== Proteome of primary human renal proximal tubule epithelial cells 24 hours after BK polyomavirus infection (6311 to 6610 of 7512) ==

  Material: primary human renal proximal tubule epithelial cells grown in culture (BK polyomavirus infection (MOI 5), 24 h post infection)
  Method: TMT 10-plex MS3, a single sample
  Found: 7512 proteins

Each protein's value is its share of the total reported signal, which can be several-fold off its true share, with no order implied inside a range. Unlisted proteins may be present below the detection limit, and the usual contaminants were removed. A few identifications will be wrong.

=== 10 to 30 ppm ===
  ABCC8 (ATP-binding cassette sub-family C member 8)
  ACOT11 (Acyl-coenzyme A thioesterase 11)
  ACSS1 (Acetyl-coenzyme A synthetase 2-like, mitochondrial)
  ADGRE5 (Adhesion G protein-coupled receptor E5)
  AFAP1 (Actin filament-associated protein 1)
  AFF4 (AF4/FMR2 family member 4)
  AGAP3 (Arf-GAP with GTPase, ANK repeat and PH domain-containing protein 3)
  AGPAT1 (1-acyl-sn-glycerol-3-phosphate acyltransferase alpha)
  AGPAT4 (1-acyl-sn-glycerol-3-phosphate acyltransferase delta)
  AMOT (Angiomotin)
  AMOTL2 (Angiomotin-like protein 2)
  ANKRD26 (Ankyrin repeat domain-containing protein 26)
  AREG (Amphiregulin)
  ARSD (Arylsulfatase D)
  ASF1A (Histone chaperone ASF1A)
  ATG4A (Cysteine protease ATG4A)
  ATP11B (Phospholipid-transporting ATPase IF)
  ATP9B (Probable phospholipid-transporting ATPase IIB)
  ATRIP (ATR-interacting protein)
  AZI2 (5-azacytidine-induced protein 2)
  BAG4 (BAG family molecular chaperone regulator 4)
  BCOR (BCL-6 corepressor)
  BLOC1S5 (Biogenesis of lysosome-related organelles complex 1 subunit 5)
  BOD1 (Biorientation of chromosomes in cell division protein 1)
  BOLA3 (BolA-like protein 3)
  BRAT1 (Integrator complex assembly factor BRAT1)
  BRD9 (Bromodomain-containing protein 9)
  C12orf43 (Protein CUSTOS)
  C1orf21 (Uncharacterized protein C1orf21)
  C5orf22 (UPF0489 protein C5orf22)
  C8orf82 (UPF0598 protein C8orf82)
  C9orf85 (Uncharacterized protein C9orf85)
  CACNB3 (Voltage-dependent L-type calcium channel subunit beta-3)
  CASZ1 (Zinc finger protein castor homolog 1)
  CBX8 (Chromobox protein homolog 8)
  CCDC127 (Coiled-coil domain-containing protein 127)
  CCDC8 (Coiled-coil domain-containing protein 8)
  CCDC97 (Coiled-coil domain-containing protein 97)
  CCP110 (Centriolar coiled-coil protein of 110 kDa)
  CDH16 (Cadherin-16)
  CEP120 (Centrosomal protein of 120 kDa)
  CEPT1 (Choline/ethanolaminephosphotransferase 1)
  CHCHD6 (MICOS complex subunit MIC25)
  CISD3 (CDGSH iron-sulfur domain-containing protein 3, mitochondrial)
  CLK3 (Dual specificity protein kinase CLK3)
  CLUAP1 (Clusterin-associated protein 1)
  CMC2 (COX assembly mitochondrial protein 2 homolog)
  CMIP (C-Maf-inducing protein)
  CNOT2 (CCR4-NOT transcription complex subunit 2)
  COP1 (E3 ubiquitin-protein ligase COP1)
  COPZ2 (Coatomer subunit zeta-2)
  COQ3 (Ubiquinone biosynthesis O-methyltransferase, mitochondrial)
  COQ9 (Ubiquinone biosynthesis protein COQ9, mitochondrial)
  CPEB4 (Cytoplasmic polyadenylation element-binding protein 4)
  CRELD2 (Protein disulfide isomerase CRELD2)
  CXCL14 (C-X-C motif chemokine 14)
  DAGLB (Diacylglycerol lipase-beta)
  DGKQ (Diacylglycerol kinase theta)
  DIP2C (Disco-interacting protein 2 homolog C)
  DMAC2L (ATP synthase subunit s, mitochondrial)
  DNASE2 (Deoxyribonuclease-2-alpha)
  DOPEY1 (Protein dopey-1)
  DPYS (Dihydropyrimidinase)
  DPYSL4 (Dihydropyrimidinase-related protein 4)
  DR1 (Protein Dr1)
  EDRF1 (Erythroid differentiation-related factor 1)
  EEF1AKMT1 (EEF1A lysine methyltransferase 1)
  EFCAB14 (EF-hand calcium-binding domain-containing protein 14)
  ENG (Endoglin)
  EPHB1 (Ephrin type-B receptor 1)
  EYA3 (Protein phosphatase EYA3)
  FAAH (Fatty-acid amide hydrolase 1)
  FAM168B (Myelin-associated neurite-outgrowth inhibitor)
  FAM213B (Prostamide/prostaglandin F synthase)
  FAR1 (Fatty acyl-CoA reductase 1)
  FBXO4 (F-box only protein 4)
  FCHSD1 (F-BAR and double SH3 domains protein 1)
  FKBP1A (Peptidyl-prolyl cis-trans isomerase FKBP1A)
  FRK (Tyrosine-protein kinase FRK)
  GABARAPL2 (Gamma-aminobutyric acid receptor-associated protein-like 2)
  GDE1 (Glycerophosphodiester phosphodiesterase 1)
  GFER (FAD-linked sulfhydryl oxidase ALR)
  GFOD2 (Glucose-fructose oxidoreductase domain-containing protein 2)
  GGACT (Gamma-glutamylaminecyclotransferase)
  GLCE (D-glucuronyl C5-epimerase)
  GNPDA2 (Glucosamine-6-phosphate deaminase 2)
  GPR180 (Integral membrane protein GPR180)
  GPX2 (Glutathione peroxidase 2)
  GRAMD2B (GRAM domain-containing protein 2B)
  GRAMD4 (GRAM domain-containing protein 4)
  GSKIP (GSK3B-interacting protein)
  HJURP (Holliday junction recognition protein)
  HMGXB3 (HMG domain-containing protein 3)
  HSD3B7 (3 beta-hydroxysteroid dehydrogenase type 7)
  IFFO1 (Non-homologous end joining factor IFFO1)
  IFT122 (Intraflagellar transport protein 122 homolog)
  IMPACT (Protein IMPACT)
  ING1 (Inhibitor of growth protein 1)
  IRF5 (Interferon regulatory factor 5)
  IRF9 (Interferon regulatory factor 9)
  K7EQZ3 (Kunitz-type protease inhibitor 2)
  KANSL2 (KAT8 regulatory NSL complex subunit 2)
  KBTBD4 (Kelch repeat and BTB domain-containing protein 4)
  KCTD14 (BTB/POZ domain-containing protein KCTD14)
  KCTD15 (BTB/POZ domain-containing protein KCTD15)
  KCTD2 (BTB/POZ domain-containing protein KCTD2)
  KIAA0513 (Uncharacterized protein KIAA0513)
  KIAA0930 (Uncharacterized protein KIAA0930)
  KLF16 (Krueppel-like factor 16)
  KLHL22 (Kelch-like protein 22)
  LAPTM4A (Lysosomal-associated transmembrane protein 4A)
  LDAF1 (Lipid droplet assembly factor 1)
  LHPP (Phospholysine phosphohistidine inorganic pyrophosphate phosphatase)
  LIN9 (Protein lin-9 homolog)
  LMAN2L (VIP36-like protein)
  LNX2 (Ligand of Numb protein X 2)
  LRP4 (Low-density lipoprotein receptor-related protein 4)
  LTBP1 (Latent-transforming growth factor beta-binding protein 1)
  LYSMD2 (LysM and putative peptidoglycan-binding domain-containing protein 2)
  MAP1LC3A (Microtubule-associated protein 1 light chain 3 alpha)
  MARK4 (MAP/microtubule affinity-regulating kinase 4)
  MAX (Protein max)
  MBD3 (Methyl-CpG-binding domain protein 3)
  MCM10 (Protein MCM10 homolog)
  MCM8 (DNA helicase MCM8)
  MED4 (Mediator of RNA polymerase II transcription subunit 4)
  MED7 (Mediator of RNA polymerase II transcription subunit 7)
  MED8 (Mediator of RNA polymerase II transcription subunit 8)
  METTL18 (Histidine protein methyltransferase 1 homolog)
  MID2 (Probable E3 ubiquitin-protein ligase MID2)
  MIEN1 (Migration and invasion enhancer 1)
  MIGA2 (Mitoguardin 2)
  MIS18A (Protein Mis18-alpha)
  MIS18BP1 (Mis18-binding protein 1)
  MISP3 (Uncharacterized protein MISP3)
  MKNK2 (MAP kinase-interacting serine/threonine-protein kinase 2)
  MND1 (Meiotic nuclear division protein 1 homolog)
  MR1 (Major histocompatibility complex class I-related protein 1)
  MRPL23 (Large ribosomal subunit protein uL23m)
  MRPL42 (39S ribosomal protein L42, mitochondrial)
  MTERF4 (Transcription termination factor 4, mitochondrial)
  MTFR1 (Mitochondrial fission regulator 1)
  MTHFSD (Methenyltetrahydrofolate synthase domain-containing protein)
  MTX3 (Metaxin-3)
  MYO6 (Unconventional myosin-VI)
  N4BP2 (NEDD4-binding protein 2)
  NANP (N-acylneuraminate-9-phosphatase)
  NDUFAF1 (Complex I intermediate-associated protein 30, mitochondrial)
  NDUFAF8 (NADH dehydrogenase [ubiquinone] 1 alpha subcomplex assembly factor 8)
  NECAP1 (Adaptin ear-binding coat-associated protein 1)
  NECTIN1 (Nectin-1)
  NECTIN2 (Nectin-2)
  NEK8 (Serine/threonine-protein kinase Nek8)
  NES (Nestin)
  NFIX (Nuclear factor 1 X-type)
  NFKBIL1 (NF-kappa-B inhibitor-like protein 1)
  NHLRC3 (NHL repeat-containing protein 3)
  NKAP (NF-kappa-B-activating protein)
  NME1 (Nucleoside diphosphate kinase A)
  NOCT (Nocturnin)
  NOL3 (Nucleolar protein 3)
  NOTCH3 (Neurogenic locus notch homolog protein 3)
  NPEPL1 (Probable aminopeptidase NPEPL1)
  NPRL2 (GATOR1 complex protein NPRL2)
  NR2C1 (Nuclear receptor subfamily 2 group C member 1)
  NSMCE2 (E3 SUMO-protein ligase NSE2)
  NTN4 (Netrin-4)
  NUDT19 (Acyl-coenzyme A diphosphatase NUDT19)
  OGN (Mimecan)
  PAIP2 (Polyadenylate-binding protein-interacting protein 2)
  PARL (Presenilin-associated rhomboid-like protein, mitochondrial)
  PCGF2 (Polycomb group RING finger protein 2)
  PCGF6 (Polycomb group RING finger protein 6)
  PCIF1 (mRNA (2'-O-methyladenosine-N(6)-)-methyltransferase)
  PDCD2 (Programmed cell death protein 2)
  PDCD2L (Programmed cell death protein 2-like)
  PDZK1IP1 (PDZK1-interacting protein 1)
  PEX6 (Peroxisomal ATPase PEX6)
  PFDN1 (Prefoldin subunit 1)
  PGAP1 (GPI inositol-deacylase)
  PHACTR2 (Phosphatase and actin regulator 2)
  PHF12 (PHD finger protein 12)
  PHF20L1 (PHD finger protein 20-like protein 1)
  PHYHIPL (Phytanoyl-CoA hydroxylase-interacting protein-like)
  PIGA (Phosphatidylinositol N-acetylglucosaminyltransferase subunit A)
  PKIB (cAMP-dependent protein kinase inhibitor beta)
  PKIG (cAMP-dependent protein kinase inhibitor gamma)
  PLA2G4A (Cytosolic phospholipase A2)
  PLAUR (Urokinase plasminogen activator surface receptor)
  PLEKHH2 (Pleckstrin homology domain-containing family H member 2)
  PLP2 (Proteolipid protein 2)
  PLXNA2 (Plexin-A2)
  PMS2CL (Protein PMS2CL)
  POLK (DNA polymerase kappa)
  POP4 (Ribonuclease P protein subunit p29)
  PPDPF (Pancreatic progenitor cell differentiation and proliferation factor)
  PPP1R11 (E3 ubiquitin-protein ligase PPP1R11)
  PPP1R1A (Protein phosphatase 1 regulatory subunit 1A)
  PPP2R5C (Serine/threonine-protein phosphatase 2A 56 kDa regulatory subunit gamma isoform)
  PRDM2 (PR domain zinc finger protein 2)
  PREB (Guanine nucleotide-exchange factor SEC12)
  PRKX (cAMP-dependent protein kinase catalytic subunit PRKX)
  PSEN2 (Presenilin-2)
  PSMG3 (Proteasome assembly chaperone 3)
  PTTG1 (Securin)
  R3HDM2 (R3H domain-containing protein 2)
  RAB34 (Ras-related protein Rab-34, isoform NARR)
  RAB3A (Ras-related protein Rab-3A)
  RAB4A (Ras-related protein Rab-4A)
  RAD54L (DNA repair and recombination protein RAD54-like)
  RAPGEF3 (Rap guanine nucleotide exchange factor 3)
  RBBP9 (Serine hydrolase RBBP9)
  RBL1 (Retinoblastoma-like protein 1)
  RFLNB (Refilin-B)
  RHBDF1 (Inactive rhomboid protein 1)
  RLIM (E3 ubiquitin-protein ligase RLIM)
  RNASEH1 (Ribonuclease H1)
  RPL39 (Large ribosomal subunit protein eL39)
  RPS6KB1 (Ribosomal protein S6 kinase beta-1)
  RPS6KB2 (Ribosomal protein S6 kinase beta-2)
  RUSF1 (RUS family member 1)
  SCAI (Protein SCAI)
  SCAMP3 (Secretory carrier-associated membrane protein 3)
  SEMA4C (Semaphorin-4C)
  SERINC1 (Serine incorporator 1)
  SGO1 (Shugoshin 1)
  SLBP (Histone RNA hairpin-binding protein)
  SLC25A16 (Solute carrier family 25 member 16)
  SLC30A6 (Zinc transporter 6)
  SLC35B3 (Adenosine 3'-phospho 5'-phosphosulfate transporter 2)
  SLC38A2 (Sodium-coupled neutral amino acid symporter 2)
  SLC5A6 (Sodium-dependent multivitamin transporter)
  SMG9 (Nonsense-mediated mRNA decay factor SMG9)
  SMPD2 (Sphingomyelin phosphodiesterase 2)
  SNAP91 (Clathrin coat assembly protein AP180)
  SPA17 (Sperm surface protein Sp17)
  STARD10 (START domain-containing protein 10)
  STARD5 (StAR-related lipid transfer protein 5)
  STK35 (Serine/threonine-protein kinase 35)
  STN1 (CST complex subunit STN1)
  STX2 (Syntaxin-2)
  SUV39H2 (Histone-lysine N-methyltransferase SUV39H2)
  SYNJ2BP (Synaptojanin-2-binding protein)
  SYTL1 (Synaptotagmin-like protein 1)
  TAB3 (TGF-beta-activated kinase 1 and MAP3K7-binding protein 3)
  TADA1 (Transcriptional adapter 1)
  TAPT1 (Transmembrane anterior posterior transformation protein 1 homolog)
  TBC1D22A (TBC1 domain family member 22A)
  TBPL2 (TATA box-binding protein-like 2)
  TCF3 (Transcription factor E2-alpha)
  TDRP (Testis development-related protein)
  TFDP1 (Transcription factor Dp-1)
  THAP11 (THAP domain-containing protein 11)
  TM7SF3 (Transmembrane 7 superfamily member 3)
  TMCC1 (Transmembrane and coiled-coil domains protein 1)
  TMCO6 (Transmembrane and coiled-coil domain-containing protein 6)
  TMEM160 (Transmembrane protein 160)
  TMEM192 (Transmembrane protein 192)
  TMEM59 (Transmembrane protein 59)
  TMUB2 (Transmembrane and ubiquitin-like domain-containing protein 2)
  TNFAIP8L3 (Tumor necrosis factor alpha-induced protein 8-like protein 3)
  TNFRSF6B (Tumor necrosis factor receptor superfamily member 6B)
  TOB2 (Protein Tob2)
  TRAF3 (TNF receptor-associated factor 3)
  TRAF3IP1 (TRAF3-interacting protein 1)
  TRIM37 (E3 ubiquitin-protein ligase TRIM37)
  TRIM65 (E3 ubiquitin-protein ligase TRIM65)
  TSR2 (Pre-rRNA-processing protein TSR2 homolog)
  TSR3 (18S rRNA aminocarboxypropyltransferase)
  TTC13 (Tetratricopeptide repeat protein 13)
  TTC19 (Tetratricopeptide repeat protein 19, mitochondrial)
  TXNDC11 (Thioredoxin domain-containing protein 11)
  TXNRD3 (Thioredoxin reductase 3)
  UBE2A (Ubiquitin-conjugating enzyme E2 A)
  UBE2R2 (Ubiquitin-conjugating enzyme E2 R2)
  UBE2S (Ubiquitin-conjugating enzyme E2 S)
  UBE2T (Ubiquitin-conjugating enzyme E2 T)
  UBOX5 (RING finger protein 37)
  UBQLN2 (Ubiquilin-2)
  UGT3A1 (UDP-glucuronosyltransferase 3A1)
  ULK3 (Serine/threonine-protein kinase ULK3)
  UNC119 (Protein unc-119 homolog A)
  USP31 (Ubiquitin carboxyl-terminal hydrolase 31)
  USP43 (Ubiquitin carboxyl-terminal hydrolase 43)
  VAMP4 (Vesicle-associated membrane protein 4)
  VASN (Vasorin)
  VMP1 (Vacuole membrane protein 1)
  WDR24 (GATOR2 complex protein WDR24)
  WFS1 (Wolframin)
  WNT7A (Protein Wnt-7a)
  XPO6 (Exportin-6)
  ZBTB7A (Zinc finger and BTB domain-containing protein 7A)
  ZBTB7B (Zinc finger and BTB domain-containing protein 7B)
  ZFTRAF1 (Zinc finger TRAF-type-containing protein 1)
  ZNF131 (Zinc finger protein 131)
  ZNF316 (Zinc finger protein 316)
  ZNF346 (Zinc finger protein 346)
  ZNF384 (Zinc finger protein 384)
  ZNF407 (Zinc finger protein 407)
  ZYG11B (Protein zyg-11 homolog B)